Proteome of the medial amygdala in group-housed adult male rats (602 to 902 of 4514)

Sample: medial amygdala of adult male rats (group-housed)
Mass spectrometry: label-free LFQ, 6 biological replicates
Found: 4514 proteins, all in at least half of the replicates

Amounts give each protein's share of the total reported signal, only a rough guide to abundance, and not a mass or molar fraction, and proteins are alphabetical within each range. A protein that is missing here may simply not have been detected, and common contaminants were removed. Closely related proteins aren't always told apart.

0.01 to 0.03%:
A0A0G2JTW1; A1m (Alpha-1-macroglobulin); Abi1 (Abl interactor 1); Acaa2 (3-ketoacyl-CoA thiolase, mitochondrial); Acaca (Acetyl-CoA carboxylase 1); Acad9 (Complex I assembly factor ACAD9, mitochondrial); Acadl (Long-chain specific acyl-CoA dehydrogenase, mitochondrial); Aco1 (Cytoplasmic aconitate hydratase); Adam22 (ADAM metallopeptidase domain 22); Adap1 (ArfGAP with dual PH domains 1); Adgrl3 (Adhesion G protein-coupled receptor L3); Agap2 (Arf-GAP with GTPase, ANK repeat and PH domain-containing protein 2); Agl (Glycogen debranching enzyme); Ahsa1 (Activator of 90 kDa heat shock protein ATPase homolog 1); Ak4 (Adenylate kinase 4, mitochondrial); Akap5 (A-kinase anchor protein 5); Aldh1l1 (Cytosolic 10-formyltetrahydrofolate dehydrogenase); Ampd2 (AMP deaminase 2); Anxa3 (Annexin A3).
Anxa7 (Annexin); Ap3m2 (AP-3 complex subunit mu-2); Appl1 (Adaptor protein, phosphotyrosine interacting with PH domain and leucine zipper 1); Arf5 (ADP-ribosylation factor 5); Arfgap1 (ADP-ribosylation factor GTPase-activating protein 1); Arpc5l (Actin-related protein 2/3 complex subunit 5-like protein); Atic (Bifunctional purine biosynthesis protein ATIC); Atp6v1f (V-type proton ATPase subunit F); Auh (Methylglutaconyl-CoA hydratase, mitochondrial); Bcat1 (Branched-chain-amino-acid aminotransferase, cytosolic); Blvrb; Bpnt1 (3'(2'),5'-bisphosphate nucleotidase 1); Bsg (Basigin); C2cd2l (RCG58016); Cacybp (Calcyclin-binding protein); Cadm1 (Cell adhesion molecule 1); Cadm4 (Cell adhesion molecule 4); Camk2g (Calcium/calmodulin-dependent protein kinase type II subunit gamma); Capn2 (Calpain-2 catalytic subunit).
Cask (Peripheral plasma membrane protein CASK); Caskin1 (Caskin-1); Cd200 (OX-2 membrane glycoprotein); Cdc42 (Cell division control protein 42 homolog); Cdc42bpb (Serine/threonine-protein kinase MRCK beta); Cdh13 (Cadherin-13); Cdk18 (Cyclin-dependent kinase 18); Celf2 (CUGBP Elav-like family member 2); Cep170b (Centrosomal protein 170B); Ckap5 (Cytoskeleton-associated protein 5); Clip2 (CAP-GLY domain containing linker protein 2); Cmas (N-acylneuraminate cytidylyltransferase); Cmpk1 (UMP-CMP kinase); Cndp2 (Cytosolic non-specific dipeptidase); Cnn3 (Calponin-3); Cntnap1 (Contactin-associated protein 1); Copa (Coatomer subunit alpha); Cops4 (COP9 signalosome complex subunit 4); Coro1c (Coronin).
Cotl1 (Coactosin-like protein); Cox6c2 (Cytochrome c oxidase subunit 6C-2); Cracdl (CRACD like); Cse1l (Exportin-2); Csnk2a1 (Casein kinase II subunit alpha); Csnk2a2 (Casein kinase II subunit alpha); Csrp1 (Cysteine and glycine-rich protein 1); Cstb (Cystatin-B); Ctbp1 (C-terminal-binding protein 1); Ctnna2 (Catenin alpha-2); Ctnnd2 (Catenin delta 2); Ctsb (Cathepsin B); Ctsd (Cathepsin D); Cul3 (Cullin-3); Dars1 (Aspartate--tRNA ligase, cytoplasmic); Dbnl (Drebrin-like protein); Ddb1 (DNA damage-binding protein 1); Ddx1 (ATP-dependent RNA helicase DDX1); Ddx3y.
Ddx5 (Probable ATP-dependent RNA helicase DDX5); Dhx9 (RNA helicase); Dlg1 (Disks large homolog 1); Dlg3 (Disks large homolog 3); Dnaja1 (DnaJ homolog subfamily A member 1); Dnajc5 (DnaJ homolog subfamily C member 5); Dnm2 (Dynamin-2); Dnm3 (Dynamin-3); Dpp10 (Inactive dipeptidyl peptidase 10); Dstn (Destrin); Dync1li1 (Cytoplasmic dynein 1 light intermediate chain 1); Dynll2 (Dynein light chain 2, cytoplasmic); Echs1 (Enoyl-CoA hydratase, mitochondrial); Eea1 (Early endosome antigen 1); Eif4h (Eukaryotic translation initiation factor 4H); Elp1 (Elongator complex protein 1); Epn1 (Epsin-1); Erp29 (Endoplasmic reticulum resident protein 29); Esd (S-formylglutathione hydrolase).
Etfa (Electron transfer flavoprotein subunit alpha, mitochondrial); Etfb (Electron transfer flavoprotein subunit beta); Etfdh (Electron transfer flavoprotein-ubiquinone oxidoreductase, mitochondrial); Fkbp3 (Peptidyl-prolyl cis-trans isomerase); Fkbp4 (Peptidyl-prolyl cis-trans isomerase FKBP4); Fth1 (Ferritin heavy chain); Fus (Fus RNA binding protein); Gaa (Lysosomal alpha-glucosidase); Gabbr1 (Gamma-aminobutyric acid type B receptor subunit 1); Gars1 (Glycine--tRNA ligase); Gdap1 (Ganglioside-induced differentiation-associated protein 1); Git1 (ARF GTPase-activating protein GIT1); Gmfb (Glia maturation factor beta); Gna11 (Guanine nucleotide-binding protein subunit alpha-11); Gnai1 (Guanine nucleotide-binding protein G(i) subunit alpha-1); Gnb5 (Guanine nucleotide-binding protein subunit beta-5); Gpd1l (Glycerol-3-phosphate dehydrogenase); Gpr158 (Metabotropic glycine receptor); Grb2 (Growth factor receptor-bound protein 2).
Grin1 (Glutamate receptor ionotropic, NMDA 1); Gripap1 (GRIP1-associated protein 1); Gsk3b (Glycogen synthase kinase-3 beta); Gstm1 (Glutathione S-transferase Mu 1); Hagh (Hydroxyacylglutathione hydrolase, mitochondrial); Hap1 (Huntingtin-associated protein 1); Hapln1 (Hyaluronan and proteoglycan link protein 1); Hdgfl3 (Hepatoma-derived growth factor-related protein 3); Hebp1 (Heme-binding protein 1); Hibadh (3-hydroxyisobutyrate dehydrogenase, mitochondrial); Hnrnpa1 (Heterogeneous nuclear ribonucleoprotein A1); Hnrnpdl (Heterogeneous nuclear ribonucleoprotein D-like); Hnrnpr (Heterogeneous nuclear ribonucleoprotein Q); Homer1 (Homer protein homolog 1); Hp1bp3 (Heterochromatin protein 1-binding protein 3); Hpca (Neuron-specific calcium-binding protein hippocalcin); Hpcal4 (Hippocalcin-like protein 4); Hras (GTPase HRas); Hsd17b10 (3-hydroxyacyl-CoA dehydrogenase type-2).
Hyou1 (Hypoxia up-regulated protein 1); Iars2 (Isoleucine--tRNA ligase, mitochondrial); Ilf3 (Interleukin enhancer-binding factor 3); Impa1 (Inositol monophosphatase 1); Inpp4a (Inositol polyphosphate-4-phosphatase type I A); Ipo5 (Importin 5); Iqsec1 (IQ motif and SEC7 domain-containing protein 1); Isyna1 (Inositol-3-phosphate synthase 1); Itih3 (Inter-alpha-trypsin inhibitor heavy chain H3); Itsn1 (Intersectin-1); Khsrp (Far upstream element-binding protein 2); Kif1a (Kinesin-like protein KIF1A); Kif2a (Kinesin-like protein KIF2A); Lamc1 (Laminin subunit gamma-1); Lancl1 (Glutathione S-transferase LANCL1); Lap3 (Cytosol aminopeptidase); LOC685596 (Cytochrome b-c1 complex subunit 7); Lonp1 (Lon protease homolog, mitochondrial); Lrpprc (Leucine-rich PPR motif-containing protein, mitochondrial).
Lta4h (Leukotriene A-4 hydrolase); Macroh2a1 (Core histone macro-H2A.1); Madd (MAP kinase-activating death domain protein); Maob (Amine oxidase [flavin-containing] B); Mapk3 (Mitogen-activated protein kinase 3); Mink1 (Misshapen-like kinase 1); Mpp2 (MAGUK p55 subfamily member 2); Mt-nd5 (NADH-ubiquinone oxidoreductase chain 5); Mtch1 (Mitochondrial carrier homolog 1); Mthfd1 (C-1-tetrahydrofolate synthase, cytoplasmic); Myef2 (Myelin expression factor 2); Myh11 (Myosin-11); Myl6 (Myosin light polypeptide 6); Nap1l4 (Nucleosome assembly protein 1-like 4); Nars1 (Asparagine--tRNA ligase, cytoplasmic); Ncald (Neurocalcin-delta); Ndrg4 (Protein NDRG4); Ndufa13 (NADH dehydrogenase [ubiquinone] 1 alpha subcomplex subunit 13); Ndufa6 (NADH dehydrogenase [ubiquinone] 1 alpha subcomplex subunit 6).
Ndufa8 (NADH dehydrogenase [ubiquinone] 1 alpha subcomplex subunit 8); Ndufb10 (NADH dehydrogenase [ubiquinone] 1 beta subcomplex subunit 10); Ndufb11 (NADH dehydrogenase [ubiquinone] 1 beta subcomplex subunit 11, mitochondrial); Ndufb7 (NADH dehydrogenase [ubiquinone] 1 beta subcomplex subunit 7); Ndufb8 (NADH dehydrogenase [ubiquinone] 1 beta subcomplex subunit 8, mitochondrial); Ndufs3 (NADH dehydrogenase [ubiquinone] iron-sulfur protein 3, mitochondrial); Ndufs5 (NADH dehydrogenase [ubiquinone] iron-sulfur protein 5); Ndufs7; Necap1 (Adaptin ear-binding coat-associated protein 1); Nefh (Neurofilament heavy polypeptide); Nnt (NAD(P) transhydrogenase, mitochondrial); Nono (Non-POU domain-containing octamer-binding protein); Nptxr (Neuronal pentraxin receptor); Nrxn3 (Neurexin-3); Nudc (Nuclear migration protein nudC); Oat (Ornithine aminotransferase, mitochondrial); Ogt (UDP-N-acetylglucosamine--peptide N-acetylglucosaminyltransferase 110 kDa subunit); Pafah1b2 (Platelet-activating factor acetylhydrolase IB subunit alpha2); Pak1 (Serine/threonine-protein kinase PAK 1).
Pck2 (Phosphoenolpyruvate carboxykinase [GTP], mitochondrial); Pdcd6ip (Programmed cell death 6-interacting protein); Pde1b (Dual specificity calcium/calmodulin-dependent 3',5'-cyclic nucleotide phosphodiesterase 1B); Pdhx (Dihydrolipoamide acetyltransferase component of pyruvate dehydrogenase complex); Pdia6 (Protein disulfide-isomerase A6); Pea15 (Astrocytic phosphoprotein PEA-15); Pfas (Phosphoribosylformylglycinamidine synthase); Pgd (6-phosphogluconate dehydrogenase, decarboxylating); Pgm2l1 (Phosphoglucomutase 2-like 1); Phf24 (PHD finger protein 24); Phyhip (Phytanoyl-CoA hydroxylase-interacting protein); Pip4k2b (Phosphatidylinositol 5-phosphate 4-kinase type-2 beta); Pitpnm1 (Membrane-associated phosphatidylinositol transfer protein 1); Plcxd3 (Phosphatidylinositol-specific phospholipase C, X domain containing 3); Plpp3 (Phospholipid phosphatase 3); Pls3 (Plastin-3); Plxna1; Ppa1 (inorganic diphosphatase); Ppp1r9b (Neurabin-2).
Ppp2r4 (Serine/threonine-protein phosphatase 2A activator); Ppp2r5e (Serine/threonine-protein phosphatase 2A 56 kDa regulatory subunit); Ppp3r1 (Calcineurin subunit B type 1); Ppp5c (Serine/threonine-protein phosphatase 5); Ppt1 (Palmitoyl-protein thioesterase 1); Prdx3 (Thioredoxin-dependent peroxide reductase, mitochondrial); Prkar1a (cAMP-dependent protein kinase type I-alpha regulatory subunit); Prkcsh (Glucosidase 2 subunit beta); Prpsap2 (Phosphoribosyl pyrophosphate synthase-associated protein 2); Psd3 (Pleckstrin and Sec7 domain containing 3); Psma1 (Proteasome subunit alpha type-1); Psma4 (Proteasome subunit alpha type-4); Psma5 (Proteasome subunit alpha type-5); Psma7 (Proteasome subunit alpha type-7); Psmb1 (Proteasome subunit beta type-1); Psmb5 (Proteasome subunit beta type-5); Psmc2 (26S proteasome regulatory subunit 7); Psmc5 (26S proteasome regulatory subunit 8); Psmd11 (26S proteasome non-ATPase regulatory subunit 11).
Psmd13 (26S proteasome non-ATPase regulatory subunit 13); Psmd3; Ptges3 (Prostaglandin E synthase 3); Ptprd; Ptprf (Receptor-type tyrosine-protein phosphatase F); Ptprn2 (Receptor-type tyrosine-protein phosphatase N2); Rad23b (UV excision repair protein RAD23 homolog B); Rbmxrtl/Rbmxl1 (RNA-binding motif protein, X chromosome retrogene-like); Rcn2 (Reticulocalbin-2); Rgs7 (Regulator of G-protein signaling 7); Rhog (Rho-related GTP-binding protein RhoG); Rnf14; Rnpep (Aminopeptidase B); Rph3a (Rabphilin-3A); Rpl10a (Large ribosomal subunit protein uL1); Rpl12 (Large ribosomal subunit protein uL11); Rpl13 (Large ribosomal subunit protein eL13); Rpl17 (Large ribosomal subunit protein uL22); Rpl27 (Large ribosomal subunit protein eL27).
Rpl3 (Large ribosomal subunit protein uL3); Rpl5 (Large ribosomal subunit protein uL18); Rpl7 (Large ribosomal subunit protein uL30); Rpl7a (Large ribosomal subunit protein eL8); Rpl8 (Large ribosomal subunit protein uL2); Rplp0 (Large ribosomal subunit protein uL10); Rpn1 (Dolichyl-diphosphooligosaccharide--protein glycosyltransferase subunit 1); Rps11 (Small ribosomal subunit protein uS17); Rps18 (Small ribosomal subunit protein uS13); Rps19 (Small ribosomal subunit protein eS19); Rps3a (Small ribosomal subunit protein eS1); Rps4x (Small ribosomal subunit protein eS4); Rpsa (Small ribosomal subunit protein uS2); Rtcb (RNA-splicing ligase RtcB homolog); Sbf1 (SET binding factor 1); Scamp5 (Secretory carrier-associated membrane protein 5); Scn2a (Sodium channel protein type 2 subunit alpha); Sdhb (Succinate dehydrogenase [ubiquinone] iron-sulfur subunit, mitochondrial); Sec31a (Protein transport protein Sec31A).
Septin2 (Septin-2); Set (Protein SET); Sfxn5 (Sideroflexin-5); Sgip1 (SH3-containing GRB2-like protein 3-interacting protein 1); Sh3gl1 (Endophilin-A2); Sh3glb2 (Endophilin-B2); Shank2 (SH3 and multiple ankyrin repeat domains protein 2); Shank3 (SH3 and multiple ankyrin repeat domains protein 3); Slc17a6 (Vesicular glutamate transporter 2); Slc17a7 (Vesicular glutamate transporter 1); Slc27a1 (Long-chain fatty acid transport protein 1); Slc6a17 (Sodium-dependent neutral amino acid transporter SLC6A17); Slc8a1 (Sodium/calcium exchanger 1); Snd1 (Staphylococcal nuclease domain-containing protein 1); Sptb (Spectrin beta chain); Strap (Serine-threonine kinase receptor-associated protein); Stxbp5 (Syntaxin-binding protein 5); Synpo (Synaptopodin); Synpr (Synaptoporin).
Tardbp; Tom1l2 (Target of myb1 like 2 membrane trafficking protein); Tprg1l (Tumor protein p63-regulated gene 1-like protein); Trap1 (Heat shock protein 75 kDa, mitochondrial); Trim28 (Transcription intermediary factor 1-beta); Ttyh1 (Protein tweety homolog 1); Ube2o (Ubiquitin-conjugating enzyme E2O); Uqcrq (Cytochrome b-c1 complex subunit 8); Uso1 (General vesicular transport factor p115); Vars1 (Valine--tRNA ligase); Vcan (Versican core protein); Vcl (Vinculin); Wars1 (Tryptophan--tRNA ligase, cytoplasmic); Xpo1 (Exportin-1); Yars1 (Tyrosine--tRNA ligase, cytoplasmic); Ykt6 (Synaptobrevin homolog YKT6).